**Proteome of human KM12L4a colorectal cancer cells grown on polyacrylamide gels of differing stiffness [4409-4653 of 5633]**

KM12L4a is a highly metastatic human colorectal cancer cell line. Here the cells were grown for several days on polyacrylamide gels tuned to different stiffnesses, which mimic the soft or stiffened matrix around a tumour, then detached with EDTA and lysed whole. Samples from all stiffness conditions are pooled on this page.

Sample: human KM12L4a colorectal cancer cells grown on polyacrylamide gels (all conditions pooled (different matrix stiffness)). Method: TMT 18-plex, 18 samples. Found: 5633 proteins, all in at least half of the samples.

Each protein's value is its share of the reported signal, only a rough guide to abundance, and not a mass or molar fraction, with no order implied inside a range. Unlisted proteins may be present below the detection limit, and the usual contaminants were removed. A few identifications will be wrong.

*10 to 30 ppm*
Acyl-coenzyme A thioesterase 11 (ACOT11) [Q8WXI4]; 2-aminoethanethiol dioxygenase (ADO) [Q96SZ5]; Zinc finger protein AEBP2 (AEBP2) [Q6ZN18]; 1-acyl-sn-glycerol-3-phosphate acyltransferase beta (AGPAT2) [O15120]; 1-acyl-sn-glycerol-3-phosphate acyltransferase delta (AGPAT4) [Q9NRZ5]; Dolichyl pyrophosphate Man9GlcNAc2 alpha-1,3-glucosyltransferase (ALG6) [Q9Y672]; Alpha-ketoglutarate-dependent dioxygenase alkB homolog 7, mitochondrial (ALKBH7) [Q9BT30]; Ankyrin repeat domain-containing protein 11 (ANKRD11) [Q6UB99].
AP-5 complex subunit mu-1 (AP5M1) [Q9H0R1]; Arginase-2, mitochondrial (ARG2) [P78540]; ATPase family AAA domain-containing protein 2 (ATAD2) [Q6PL18]; Ubiquitin-like-conjugating enzyme ATG3 (ATG3) [Q9NT62]; Ubiquitin-like modifier-activating enzyme ATG7 (ATG7) [O95352]; Probable phospholipid-transporting ATPase IIB (ATP9B/ATP9A) [O43861]; Serine/threonine-protein kinase ATR (ATR) [Q13535]; Methylglutaconyl-CoA hydratase, mitochondrial (AUH) [Q13825].
Bromodomain adjacent to zinc finger domain protein 2B (BAZ2B) [Q9UIF8]; BET1-like protein (BET1L) [Q9NYM9]; Flavin reductase (NADPH) (BLVRB) [P30043]; UPF0696 protein C11orf68 (C11orf68) [Q9H3H3]; C1GALT1-specific chaperone 1 (C1GALT1C1) [Q96EU7]; UPF0489 protein C5orf22 (C5orf22) [Q49AR2]; Uncharacterized protein C6orf47 (C6orf47) [O95873]; Caspase-4 (CASP4) [P49662].
Zinc finger protein castor homolog 1 (CASZ1) [Q86V15]; Cerebral cavernous malformations 2 protein (CCM2) [Q9BSQ5]; Cyclin-L2 (CCNL2) [Q96S94]; Centrosomal protein 43 (CEP43) [O95684]; CGG triplet repeat-binding protein 1 (CGGBP1) [Q9UFW8]; MICOS complex subunit MIC25 (CHCHD6) [Q9BRQ6]; Charged multivesicular body protein 3 (CHMP3) [Q9Y3E7]; H(+)/Cl(-) exchange transporter 3 (CLCN3) [P51790].
Clathrin light chain A (CLTA) [P09496]; Cap-specific mRNA (nucleoside-2'-O-)-methyltransferase 2 (CMTR2) [Q8IYT2]; Calponin-3 (CNN3) [Q15417]; CCR4-NOT transcription complex subunit 9 (CNOT9) [Q92600]; NADPH-dependent 3-demethoxyubiquinone 3-hydroxylase, mitochondrial (COQ7) [Q99807]; Cytochrome c oxidase assembly protein COX20, mitochondrial (COX20) [Q5RI15]; Capping protein-inhibiting regulator of actin dynamics (CRACD) [Q6ZU35]; Cysteine-rich PDZ-binding protein (CRIPT) [Q9P021].
Very large A-kinase anchor protein (CRYBG3) [Q68DQ2]; CTD small phosphatase-like protein 2 (CTDSPL2) [Q05D32]; Cytochrome b5 type B (CYB5B) [O43169]; Drebrin (DBN1) [Q16643]; DENN domain-containing protein 1A (DENND1A) [Q8TEH3]; Deoxyribose-phosphate aldolase (DERA) [Q9Y315]; Short-chain dehydrogenase/reductase 3 (DHRS3) [O75911]; Endoribonuclease Dicer (DICER1) [Q9UPY3].
ATP synthase subunit s, mitochondrial (DMAC2L) [Q99766]; DmX-like protein 1 (DMXL1) [Q9Y485]; DmX-like protein 2 (DMXL2) [Q8TDJ6]; Aspartyl aminopeptidase (DNPEP) [Q9ULA0]; Dedicator of cytokinesis protein 4 (DOCK4) [Q8N1I0]; Evolutionarily conserved signaling intermediate in Toll pathway, mitochondrial (ECSIT) [Q9BQ95]; Egl nine homolog 1 (EGLN1) [Q9GZT9]; Enolase-phosphatase E1 (ENOPH1) [Q9UHY7].
Band 4.1-like protein 4B (EPB41L4B) [Q9H329]; Ephrin type-A receptor 1 (EPHA1) [P21709]; Epsin-2 (EPN2) [O95208]; Epidermal growth factor receptor kinase substrate 8-like protein 2 (EPS8L2) [Q9H6S3]; Exocyst complex component 6B (EXOC6B) [Q9Y2D4]; Histone-lysine N-methyltransferase EZH2 (EZH2) [Q15910]; FAST kinase domain-containing protein 1, mitochondrial (FASTKD1) [Q53R41]; F-box/LRR-repeat protein 18 (FBXL18) [Q96ME1].
F-box only protein 38 (FBXO38) [Q6PIJ6]; F-box only protein 4 (FBXO4) [Q9UKT5]; Fibroblast growth factor receptor 4 (FGFR4) [P22455]; Flavin-containing monooxygenase 5 (FMO5) [P49326]; Protein FRG1 (FRG1) [Q14331]; Tyrosine-protein kinase Fyn (FYN) [P06241]; Non-lysosomal glucosylceramidase (GBA2) [Q9HCG7]; Guanylate-binding protein 1 (GBP1/GBP2) [P32455].
Ganglioside-induced differentiation-associated protein 1 (GDAP1) [Q8TB36]; Lysophospholipase D GDPD1 (GDPD1) [Q8N9F7]; Vitamin K-dependent gamma-carboxylase (GGCX) [P38435]; GEM-interacting protein (GMIP) [Q9P107]; Guanine nucleotide-binding protein G(i) subunit alpha-2 (GNAI2) [P04899]; Golgi phosphoprotein 3-like (GOLPH3L) [Q9H4A5]; Vesicle transport protein GOT1B (GOLT1B) [Q9Y3E0]; GON-4-like protein (GON4L) [Q3T8J9].
Glycerol-3-phosphate acyltransferase 4 (GPAT4) [Q86UL3]; G2 and S phase-expressed protein 1 (GTSE1) [Q9NYZ3]; Translation factor GUF1, mitochondrial (GUF1) [Q8N442]; PTB domain-containing engulfment adapter protein 1 (GULP1) [Q9UBP9]; HAUS augmin-like complex subunit 5 (HAUS5) [O94927]; Protein deacetylase HDAC6 (HDAC6) [Q9UBN7]; Probable E3 ubiquitin-protein ligase HECTD4 (HECTD4) [Q9Y4D8]; Probable helicase with zinc finger domain (HELZ) [P42694].
3'-5' exoribonuclease HELZ2 (HELZ2) [Q9BYK8]; Homer protein homolog 1 (HOMER1) [Q86YM7]; Islet cell autoantigen 1 (ICA1) [Q05084]; Intraflagellar transport protein 140 homolog (IFT140) [Q96RY7]; Intraflagellar transport protein 52 homolog (IFT52) [Q9Y366]; Intraflagellar transport protein 56 (IFT56) [A0AVF1]; Protein IMPACT (IMPACT) [Q9P2X3]; Phosphatidylinositide phosphatase SAC2 (INPP5F) [Q9Y2H2].
Iron-responsive element-binding protein 2 (IREB2) [P48200]; Kelch repeat and BTB domain-containing protein 11 (KBTBD11) [O94819]; BTB/POZ domain-containing adapter for CUL3-mediated RhoA degradation protein 3 (KCTD10) [Q9H3F6]; Kinase D-interacting substrate of 220 kDa (KIDINS220) [Q9ULH0]; Kinesin-like protein KIF16B (KIF16B) [Q96L93]; Kinesin-like protein KIF18B (KIF18B) [Q86Y91]; Kelch-like protein 13 (KLHL13/KLHL9) [Q9P2N7]; Small kinetochore-associated protein (KNSTRN) [Q9Y448].
Ligand-dependent corepressor (LCOR) [Q96JN0]; LEM domain-containing protein 2 (LEMD2) [Q8NC56]; Leukocyte receptor cluster member 9 (LENG9) [Q96B70]; DNA ligase 4 (LIG4) [P49917]; LIM domain kinase 2 (LIMK2) [P53671]; U6 snRNA-associated Sm-like protein LSm2 (LSM2) [Q9Y333]; U6 snRNA-associated Sm-like protein LSm6 (LSM6) [P62312]; Tumor necrosis factor receptor superfamily member 3 (LTBR) [P36941].
LysM and putative peptidoglycan-binding domain-containing protein 3 (LYSMD3) [Q7Z3D4]; Metastasis-associated in colon cancer protein 1 (MACC1) [Q6ZN28]; Transcription factor MafG (MAFG/MAFK) [O15525]; Membrane-associated guanylate kinase, WW and PDZ domain-containing protein 1 (MAGI1) [Q96QZ7]; Mitogen-activated protein kinase 13 (MAPK13) [O15264]; Membrane-bound transcription factor site-1 protease (MBTPS1) [Q14703]; N(6)-adenosine-methyltransferase non-catalytic subunit METTL14 (METTL14) [Q9HCE5]; 12S rRNA N(4)-cytidine methyltransferase METTL15 (METTL15) [A6NJ78].
Alpha-1,3-mannosyl-glycoprotein 4-beta-N-acetylglucosaminyltransferase B (MGAT4B) [Q9UQ53]; E3 ubiquitin-protein ligase Midline-1 (MID1) [O15344]; Protein AF-17 (MLLT6) [P55198]; Protein MON2 homolog (MON2) [Q7Z3U7]; DNA-3-methyladenine glycosylase (MPG) [P29372]; MRN complex-interacting protein (MRNIP) [Q6NTE8]; Large ribosomal subunit protein uL23m (MRPL23) [Q16540]; Large ribosomal subunit protein uL24m (MRPL24) [Q96A35].
Large ribosomal subunit protein mL53 (MRPL53) [Q96EL3]; Small ribosomal subunit protein uS3m (MRPS24) [Q96EL2]; NADH-ubiquinone oxidoreductase chain 4 (MT-ND4) [P03905]; Mitochondrial amidoxime-reducing component 1 (MTARC1) [Q5VT66]; Phosphatidylinositol-3,5-bisphosphate 3-phosphatase MTMR2 (MTMR2) [Q13614]; Methionine synthase (MTR) [Q99707]; Unconventional myosin-XIX (MYO19) [Q96H55]; Condensin-2 complex subunit H2 (NCAPH2) [Q6IBW4].
Protein arginine methyltransferase NDUFAF7, mitochondrial (NDUFAF7) [Q7L592]; Nectin-3 (NECTIN3) [Q9NQS3]; Merlin (NF2) [P35240]; Nuclear transcription factor Y subunit alpha (NFYA) [P23511]; Actin remodeling regulator NHS (NHS) [Q6T4R5]; NHS-like protein 3 (NHSL3) [Q9P206]; Kinetochore-associated protein NSL1 homolog (NSL1) [Q96IY1]; 7-methylguanosine phosphate-specific 5'-nucleotidase (NT5C3B) [Q969T7].
NEDD8 ultimate buster 1 (NUB1) [Q9Y5A7]; Iron-sulfur cluster transfer protein NUBPL (NUBPL) [Q8TB37]; Kinetochore protein Nuf2 (NUF2) [Q9BZD4]; 5-oxoprolinase (OPLAH) [O14841]; Origin recognition complex subunit 6 (ORC6) [Q9Y5N6]; Phosphofurin acidic cluster sorting protein 2 (PACS2) [Q86VP3]; Platelet-activating factor acetylhydrolase IB subunit alpha1 (PAFAH1B3) [Q15102]; Peptidyl-glycine alpha-amidating monooxygenase (PAM) [P19021].
All trans-polyprenyl-diphosphate synthase PDSS1 (PDSS1) [Q5T2R2]; Chronophin (PDXP) [Q96GD0]; 6-phosphofructo-2-kinase/fructose-2,6-bisphosphatase 3 (PFKFB3) [Q16875]; GPI-N-acetylgalactosamine transferase PGAP4 (PGAP4) [Q9BRR3]; PHD finger protein 14 (PHF14) [O94880]; Phosphatidylinositol 4-kinase type 2-beta (PI4K2B) [Q8TCG2]; Type 1 phosphatidylinositol 4,5-bisphosphate 4-phosphatase (PIP4P1) [Q86T03]; Cytoplasmic phosphatidylinositol transfer protein 1 (PITPNC1) [Q9UKF7].
Perilipin-2 (PLIN2) [Q99541]; Xaa-Arg dipeptidase (PM20D2) [Q8IYS1]; Pogo transposable element with KRAB domain (POGK) [Q9P215]; DNA-directed RNA polymerase II subunit RPB7 (POLR2G) [P62487]; POU domain, class 2, transcription factor 1 (POU2F1) [P14859]; Liprin-beta-1 (PPFIBP1) [Q86W92]; E3 ubiquitin-protein ligase PPP1R11 (PPP1R11) [O60927]; PRKR-interacting protein 1 (PRKRIP1) [Q9H875].
Presenilin-1 (PSEN1) [P49768]; KH domain-containing RNA-binding protein QKI (QKI) [Q96PU8]; Glutaminyl-peptide cyclotransferase-like protein (QPCTL) [Q9NXS2]; Ras-related protein Rab-22A (RAB22A/RAB31) [Q9UL26]; Ras-related protein Rab-27A (RAB27A) [P51159]; GEL complex subunit OPTI (RAB5IF) [Q9BUV8]; Helicase ARIP4 (RAD54L2) [Q9Y4B4]; RNA-binding protein 45 (RBM45) [Q8IUH3].
CAAX prenyl protease 2 (RCE1) [Q9Y256]; REST corepressor 1 (RCOR1) [Q9UKL0]; RanBP2-like and GRIP domain-containing protein 4 (RGPD4) [Q7Z3J3]; Rho-related GTP-binding protein RhoF (RHOF) [Q9HBH0]; Chaperone Ric-8B (RIC8B) [Q9NVN3]; Histone deacetylase complex subunit SAP130 (SAP130) [Q9H0E3]; SAM and SH3 domain-containing protein 1 (SASH1) [O94885]; Protein salvador homolog 1 (SAV1) [Q9H4B6].
Protein SCAI (SCAI) [Q8N9R8]; Selenide, water dikinase 1 (SEPHS1) [P49903]; Histone-lysine N-methyltransferase SETD7 (SETD7) [Q8WTS6]; Small glutamine-rich tetratricopeptide repeat-containing protein alpha (SGTA) [O43765]; Serine/threonine-protein kinase SIK3 (SIK3) [Q9Y2K2]; Paired amphipathic helix protein Sin3b (SIN3B) [O75182]; SKA complex subunit 1 (SKA1) [Q96BD8]; S-phase kinase-associated protein 2 (SKP2) [Q13309].
Solute carrier family 12 member 4 (SLC12A4) [Q9UP95]; Mitochondrial thiamine pyrophosphate carrier (SLC25A19) [Q9HC21]; Zinc transporter 6 (SLC30A6) [Q6NXT4]; Solute carrier family 38 member 10 (SLC38A10) [Q9HBR0]; Sodium/glucose cotransporter 1 (SLC5A1) [P13866]; Guanine nucleotide exchange protein SMCR8 (SMCR8) [Q8TEV9]; Nonsense-mediated mRNA decay factor SMG7 (SMG7) [Q92540]; Nonsense-mediated mRNA decay factor SMG8 (SMG8) [Q8ND04].
Nonsense-mediated mRNA decay factor SMG9 (SMG9) [Q9H0W8]; Spermatogenesis-associated protein 20 (SPATA20) [Q8TB22]; Spatacsin (SPG11) [Q96JI7]; Spondin-1 (SPON1) [Q9HCB6]; SPRY domain-containing protein 4 (SPRYD4) [Q8WW59]; Protein phosphatase Slingshot homolog 3 (SSH3) [Q8TE77]; Signal transducer and activator of transcription 6 (STAT6) [P42226]; Serine/threonine-protein kinase 33 (STK33) [Q9BYT3].
Syntaxin-binding protein 6 (STXBP6) [Q8NFX7]; Transcriptional adapter 1 (TADA1) [Q96BN2]; TBC1 domain family member 23 (TBC1D23) [Q9NUY8]; Transcription elongation factor, mitochondrial (TEFM) [Q96QE5]; Telomeric repeat-binding factor 1 (TERF1) [P54274]; Transcription factor Dp-1 (TFDP1) [Q14186]; Transmembrane and coiled-coil domains protein 1 (TMCC1) [O94876]; Mechanosensitive cation channel TMEM63B (TMEM63B) [Q5T3F8].
Transmembrane protein 9B (TMEM9B) [Q9NQ34]; TOM1-like protein 2 (TOM1L2) [Q6ZVM7]; E3 ubiquitin-protein ligase TRAF7 (TRAF7) [Q6Q0C0]; Trafficking protein particle complex subunit 12 (TRAPPC12) [Q8WVT3]; Tripartite motif-containing protein 16 (TRIM16) [O95361]; E3 ubiquitin-protein ligase TRIM7 (TRIM7) [Q9C029]; tRNA:m(4)X modification enzyme TRM13 homolog (TRMT13) [Q9NUP7]; Tuberin (TSC2) [P49815].
Tetratricopeptide repeat protein 13 (TTC13) [Q8NBP0]; Tetratricopeptide repeat protein 4 (TTC4) [O95801]; Terminal uridylyltransferase 4 (TUT4) [Q5TAX3]; Thymidylate synthase (TYMS) [P04818]; Ubiquitin-conjugating enzyme E2 K (UBE2K) [P61086]; Ubiquitin-like protein 5 (UBL5) [Q9BZL1]; UDP-glucose:glycoprotein glucosyltransferase 2 (UGGT2) [Q9NYU1]; UL16-binding protein 3 (ULBP3) [Q9BZM4].
Ubiquitin carboxyl-terminal hydrolase 20 (USP20) [Q9Y2K6]; Deubiquitinating protein VCPIP1 (VCPIP1) [Q96JH7]; Actin-binding protein WASF1 (WASF1) [Q92558]; WD repeat-containing protein 47 (WDR47) [O94967]; WD repeat-containing protein 91 (WDR91) [A4D1P6]; Bifunctional 3'-5' exonuclease/ATP-dependent helicase WRN (WRN) [Q14191]; NEDD4-like E3 ubiquitin-protein ligase WWP2 (WWP2) [O00308]; Protein zer-1 homolog (ZER1) [Q7Z7L7].
Zinc fingers and homeoboxes protein 3 (ZHX3) [Q9H4I2]; Zinc finger MYM-type protein 2 (ZMYM2) [Q9UBW7]; Zinc finger protein 346 (ZNF346) [Q9UL40]; Zinc finger protein 587 (ZNF587/ZNF417) [Q96SQ5]; Zinc finger protein 592 (ZNF592) [Q92610].